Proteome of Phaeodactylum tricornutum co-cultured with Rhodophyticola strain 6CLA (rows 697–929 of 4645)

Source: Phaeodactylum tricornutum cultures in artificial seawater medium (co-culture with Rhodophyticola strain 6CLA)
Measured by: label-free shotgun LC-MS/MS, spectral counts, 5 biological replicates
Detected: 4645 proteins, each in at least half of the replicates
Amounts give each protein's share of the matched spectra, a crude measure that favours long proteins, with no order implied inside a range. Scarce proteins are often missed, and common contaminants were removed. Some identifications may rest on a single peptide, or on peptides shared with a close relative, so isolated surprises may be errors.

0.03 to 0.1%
id	description
2746667849	Ga0206392_0101 oligopeptide transport system substrate-binding protein [uncultured Rhodobacteriaceae sp. PT6CLA]
2746668114	Ga0206392_0366 TRAP-type mannitol/chloroaromatic compound transport system substrate-binding protein [uncultured Rhodobacteriaceae sp. PT6CLA]
2746668800	Ga0206392_1052 peptide/nickel transport system substrate-binding protein [uncultured Rhodobacteriaceae sp. PT6CLA]
2746670383	Ga0206392_2635 TRAP-type C4-dicarboxylate transport system substrate-binding protein [uncultured Rhodobacteriaceae sp. PT6CLA]
2746670545	Ga0206392_2797 acetyl-CoA acetyltransferase [uncultured Rhodobacteriaceae sp. PT6CLA]
2746670645	Ga0206392_2897 DNA-directed RNA polymerase subunit beta' [uncultured Rhodobacteriaceae sp. PT6CLA]
2746671156	Ga0206392_3408 phasin protein [uncultured Rhodobacteriaceae sp. PT6CLA]
AAT_1	Aspartate transaminase {ECO:0000313
ACD1	Short chain acyl-coenzyme A dehydrogenase {ECO:0000313
AP2MU	Predicted protein {ECO:0000313
ARP1	Actin related protein {ECO:0000313
ATPASE1-2B	P2B, P type ATPase {ECO:0000313
atpE	ATP synthase epsilon chain, chloroplastic
BGS1	Predicted protein {ECO:0000313
CAT2	Carnitine o-acetyltransferase {ECO:0000313
CHLM	Magnesium-protoporphyrin IX methyltransferase {ECO:0000313
CLC	Predicted protein {ECO:0000313
FABZ_1	3R-hydroxyacyl-
GLXI	Lactyolglutathione lyase {ECO:0000313
GSR_1	Glutathione-disulfide reductase {ECO:0000313
H4-1B	Histone H4 {ECO:0000256
LHCF8	Protein fucoxanthin chlorophyll a/c protein {ECO:0000313
NURF-55	Chromatin assembly factor subunit c {ECO:0000313
PDS-LIKE1	PDS-like 1, phytoene desaturase-like protein, phytoene dehydrogenase-like protein {ECO:0000313
Phatr3_draftJ1764.p1	Predicted protein {ECO:0000313
Phatr3_draftJ611.p1	Predicted protein {ECO:0000313
Phatr3_draftJ645.p1	Acetyl-coenzyme A synthetase {ECO:0000256
Phatr3_EG00373.p1	
Phatr3_EG00749.p1	
Phatr3_EG01536.p1	
Phatr3_EG01598.p1	
Phatr3_EG01773.p1	
Phatr3_EG01852.p1	
Phatr3_EG01962.p1	
Phatr3_EG02076.p1	
Phatr3_EG02122.p1	
Phatr3_EG02223.p1	Predicted protein {ECO:0000313
Phatr3_EG02290.p1	Predicted protein {ECO:0000313
Phatr3_EG02312.p1	Predicted protein {ECO:0000313
Phatr3_EG02322.p1	Predicted protein {ECO:0000313
Phatr3_EG02346.p1	Predicted protein {ECO:0000313
Phatr3_EG02354.p1	Predicted protein {ECO:0000313
Phatr3_EG02394.p1	Predicted protein {ECO:0000313
Phatr3_EG02431.p1	Predicted protein {ECO:0000313
Phatr3_EG02503.p1	Predicted protein {ECO:0000313
Phatr3_EG02523.p1	Predicted protein {ECO:0000313
Phatr3_EG02526.p1	Endo-1,3-beta-glucosidase {ECO:0000313
Phatr3_EG02638.p1	Proteasome subunit alpha type {ECO:0000256
Phatr3_EG02640.p1	Predicted protein {ECO:0000313
Phatr3_J10747.p1	Predicted protein {ECO:0000313
Phatr3_J10774.p1	Predicted protein {ECO:0000313
Phatr3_J11441.p1	DNA-directed RNA polymerase {ECO:0000256
Phatr3_J12233.p1	Cytochrome b-c1 complex subunit Rieske, mitochondrial {ECO:0000256
Phatr3_J12280.p1	Predicted protein {ECO:0000313
Phatr3_J12713.p1	Predicted protein {ECO:0000313
Phatr3_J13047.p1	Adenylyl cyclase-associated protein {ECO:0000256
Phatr3_J13382.p1	Predicted protein {ECO:0000313
Phatr3_J13894.p1	
Phatr3_J14260.p1	Predicted protein {ECO:0000313
Phatr3_J14401.p1	Isocitrate lyase {ECO:0000256
Phatr3_J1494.p1	
Phatr3_J15968.p1	
Phatr3_J16074.p1	Predicted protein {ECO:0000313
Phatr3_J16391.p1	Predicted protein {ECO:0000313
Phatr3_J16455.p1	
Phatr3_J16537.p1	Predicted protein {ECO:0000313
Phatr3_J17846.p1	Predicted protein {ECO:0000313
Phatr3_J18036.p1	Predicted protein {ECO:0000313
Phatr3_J18335.p1	Predicted protein {ECO:0000313
Phatr3_J18585.p1	Predicted protein {ECO:0000313
Phatr3_J19690.p1	Peptidyl-prolyl cis-trans isomerase {ECO:0000256
Phatr3_J20773.p1	Predicted protein {ECO:0000313
Phatr3_J20948.p1	Predicted protein {ECO:0000313
Phatr3_J21430.p1	Predicted protein {ECO:0000313
Phatr3_J21513.p1	Predicted protein {ECO:0000313
Phatr3_J22388.p1	Peroxiredoxin {ECO:0000313
Phatr3_J22418.p1	Catalase {ECO:0000256
Phatr3_J22666.p1	Predicted protein {ECO:0000313
Phatr3_J23371.p1	Predicted protein {ECO:0000313
Phatr3_J23444.p1	Predicted protein {ECO:0000313
Phatr3_J24019.p1	
Phatr3_J24186.p1	Predicted protein {ECO:0000313
Phatr3_J25204.p1	Predicted protein {ECO:0000313
Phatr3_J25331.p1	Predicted protein {ECO:0000313
Phatr3_J25379.p1	Pyrroline-5-carboxylate reductase {ECO:0000256
Phatr3_J25714.p1	Ribosomal protein L15 {ECO:0000256
Phatr3_J25752.p1	Predicted protein {ECO:0000313
Phatr3_J26346.p1	Predicted protein {ECO:0000313
Phatr3_J26382.p1	Predicted protein {ECO:0000313
Phatr3_J27125.p1	Predicted protein {ECO:0000313
Phatr3_J27877.p1	Predicted protein {ECO:0000313
Phatr3_J28219.p1	Predicted protein {ECO:0000313
Phatr3_J29177.p1	Predicted protein {ECO:0000313
Phatr3_J29217.p1	Predicted protein {ECO:0000313
Phatr3_J29967.p1	Predicted protein {ECO:0000313
Phatr3_J30003.p1	Predicted protein {ECO:0000313
Phatr3_J30246.p1	Predicted protein {ECO:0000313
Phatr3_J30670.p1	40S ribosomal protein S21 {ECO:0000256
Phatr3_J30690.p1	Predicted protein {ECO:0000313
Phatr3_J30977.p1	
Phatr3_J3171.p1	Predicted protein {ECO:0000313
Phatr3_J32113.p1	Predicted protein {ECO:0000313
Phatr3_J33768.p1	Predicted protein {ECO:0000313
Phatr3_J34582.p1	Predicted protein {ECO:0000313
Phatr3_J34853.p1	Predicted protein {ECO:0000313
Phatr3_J35262.p1	Predicted protein {ECO:0000313
Phatr3_J35556.p1	Predicted protein {ECO:0000313
Phatr3_J36913.p1	Predicted protein {ECO:0000313
Phatr3_J39304.p1	Predicted protein {ECO:0000313
Phatr3_J39526.p1	Eukaryotic translation initiation factor 3 subunit I {ECO:0000256
Phatr3_J39529.p1	
Phatr3_J40158.p1	Predicted protein {ECO:0000313
Phatr3_J41511.p1	Predicted protein {ECO:0000313
Phatr3_J41601.p1	Predicted protein {ECO:0000313
Phatr3_J41857.p1	Predicted protein {ECO:0000313
Phatr3_J42426.p1	Predicted protein {ECO:0000313
Phatr3_J4266.p1	Predicted protein {ECO:0000313
Phatr3_J42689.p1	Predicted protein {ECO:0000313
Phatr3_J42757.p1	Predicted protein {ECO:0000313
Phatr3_J42858.p1	Predicted protein {ECO:0000313
Phatr3_J42903.p1	Predicted protein {ECO:0000313
Phatr3_J43162.p1	Predicted protein {ECO:0000313
Phatr3_J43657.p1	Predicted protein {ECO:0000313
Phatr3_J43726.p1	Predicted protein {ECO:0000313
Phatr3_J43900.p1	Predicted protein {ECO:0000313
Phatr3_J44335.p1	Predicted protein {ECO:0000313
Phatr3_J44343.p1	Predicted protein {ECO:0000313
Phatr3_J44383.p1	Predicted protein {ECO:0000313
Phatr3_J44423.p1	Predicted protein {ECO:0000313
Phatr3_J44482.p1	Predicted protein {ECO:0000313
Phatr3_J44484.p1	Predicted protein {ECO:0000313
Phatr3_J44486.p1	Predicted protein {ECO:0000313
Phatr3_J45040.p1	
Phatr3_J45277.p1	Predicted protein {ECO:0000313
Phatr3_J45285.p1	Predicted protein {ECO:0000313
Phatr3_J45609.p1	Predicted protein {ECO:0000313
Phatr3_J45797.p1	Predicted protein {ECO:0000313
Phatr3_J46243.p1	Predicted protein {ECO:0000313
Phatr3_J46484.p1	Predicted protein {ECO:0000313
Phatr3_J46502.p1	Predicted protein {ECO:0000313
Phatr3_J46522.p1	Predicted protein {ECO:0000313
Phatr3_J46612.p1	Predicted protein {ECO:0000313
Phatr3_J46735.p1	Predicted protein {ECO:0000313
Phatr3_J47006.p1	Predicted protein {ECO:0000313
Phatr3_J47067.p1	Predicted protein {ECO:0000313
Phatr3_J47178.p1	Predicted protein {ECO:0000313
Phatr3_J47283.p1	Predicted protein {ECO:0000313
Phatr3_J47590.p1	Predicted protein {ECO:0000313
Phatr3_J47828.p1	Predicted protein {ECO:0000313
Phatr3_J47887.p1	Predicted protein {ECO:0000313
Phatr3_J47962.p1	Predicted protein {ECO:0000313
Phatr3_J48010.p1	Predicted protein {ECO:0000313
Phatr3_J48121.p1	Predicted protein {ECO:0000313
Phatr3_J48245.p1	Predicted protein {ECO:0000313
Phatr3_J48306.p1	Predicted protein {ECO:0000313
Phatr3_J48315.p1	Predicted protein {ECO:0000313
Phatr3_J48359.p1	Predicted protein {ECO:0000313
Phatr3_J48573.p1	Predicted protein {ECO:0000313
Phatr3_J48661.p1	Predicted protein {ECO:0000313
Phatr3_J48723.p1	Predicted protein {ECO:0000313
Phatr3_J48728.p1	Predicted protein {ECO:0000313
Phatr3_J48751.p1	Predicted protein {ECO:0000313
Phatr3_J48895.p1	Predicted protein {ECO:0000313
Phatr3_J48901.p1	Predicted protein {ECO:0000313
Phatr3_J48918.p1	Predicted protein {ECO:0000313
Phatr3_J49114.p1	Predicted protein {ECO:0000313
Phatr3_J49389.p1	Predicted protein {ECO:0000313
Phatr3_J49522.p1	5-hydroxyisourate hydrolase {ECO:0000256
Phatr3_J49523.p1	Predicted protein {ECO:0000313
Phatr3_J49764.p1	Predicted protein {ECO:0000313
Phatr3_J49791.p1	Predicted protein {ECO:0000313
Phatr3_J49815.p1	Predicted protein {ECO:0000313
Phatr3_J49879.p1	Predicted protein {ECO:0000313
Phatr3_J49897.p1	Predicted protein {ECO:0000313
Phatr3_J50175.p1	Predicted protein {ECO:0000313
Phatr3_J50191.p1	Predicted protein {ECO:0000313
Phatr3_J50240.p1	Predicted protein {ECO:0000313
Phatr3_J50245.p1	Predicted protein {ECO:0000313
Phatr3_J50256.p1	Predicted protein {ECO:0000313
Phatr3_J50451.p1	Predicted protein {ECO:0000313
Phatr3_J50464.p1	Predicted protein {ECO:0000313
Phatr3_J50546.p1	Predicted protein {ECO:0000313
Phatr3_J50738.p1	Triosephosphate isomerase {ECO:0000256
Phatr3_J51291.p1	Predicted protein {ECO:0000313
Phatr3_J52316.p1	Aspartokinase {ECO:0000256
Phatr3_J54222.p1	Ornithine cyclodeaminase {ECO:0000313
Phatr3_J54536.p1	Predicted protein {ECO:0000313
Phatr3_J54873.p1	Metacaspase {ECO:0000313
Phatr3_J55126.p1	PFP pyrophosphate dependent phosphofructokinase {ECO:0000313
Phatr3_J55192.p1	Hydratase enyol-coa hydratase {ECO:0000313
Phatr3_J5851.p1	Predicted protein {ECO:0000313
Phatr3_J7173.p1	6,7-dimethyl-8-ribityllumazine synthase {ECO:0000256
Phatr3_J8113.p1	Predicted protein {ECO:0000313
Phatr3_J9171.p1	Predicted protein {ECO:0000313
PPO	Protoporphyrinogen oxidase {ECO:0000313
PSP	Phosphoserine phosphatase {ECO:0000313
PT-KIF5	Kinesin family-like protein {ECO:0000313
RAB2	Predicted protein {ECO:0000313
RABX1	Predicted protein {ECO:0000313
RAN1	Predicted protein {ECO:0000313
rpl1	Large ribosomal subunit protein uL1c
rpl14	Large ribosomal subunit protein uL14c
rpl20	Large ribosomal subunit protein bL20c
rpl5	Large ribosomal subunit protein uL5c
RPN3	Regulatory proteasome non-atpase subunit 3 {ECO:0000313
RPN6	Regulatory proteasome non-atpase subunit 6 {ECO:0000313
rps6	Small ribosomal subunit protein bS6c
SCS-ALPHA	Ligase succinate-coa ligase {ECO:0000313
SEC7D	Predicted protein {ECO:0000313
SMP1	Metalloprotease {ECO:0000313
SNAP	Predicted protein {ECO:0000313
TPS1	Bifunctional trehalose-6-phosphate synthase {ECO:0000313
TPT1	Triose phosphate/phosphate translocator {ECO:0000313
TRX-H2	Thioredoxin h {ECO:0000313
TRX-Y	Thioredoxin y {ECO:0000313
VDE	Violaxanthin deepoxidase {ECO:0000313

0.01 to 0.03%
id	protein_name
2746669567	Ga0206392_1819 malate dehydrogenase (NAD) [uncultured Rhodobacteriaceae sp. PT6CLA]
NDK3	Nucleoside diphosphate kinase {ECO:0000256
Phatr3_EG00875.p1	
Phatr3_J13057.p1	
Phatr3_J17772.p1	Predicted protein {ECO:0000313
Phatr3_J19568.p1	Predicted protein {ECO:0000313
Phatr3_J23691.p1	Predicted protein {ECO:0000313
Phatr3_J30572.p1	
Phatr3_J32261.p1	Predicted protein {ECO:0000313
Phatr3_J34538.p1	Predicted protein {ECO:0000313
Phatr3_J39961.p1	Predicted protein {ECO:0000313
Phatr3_J42255.p1	Predicted protein {ECO:0000313
Phatr3_J43060.p1	Predicted protein {ECO:0000313
Phatr3_J43429.p1	Chorismate synthase {ECO:0000256
Phatr3_J51092.p1	Glutamine synthetase {ECO:0000256
UNC18	Predicted protein {ECO:0000313
VTE1	Tocopherol cyclase {ECO:0000313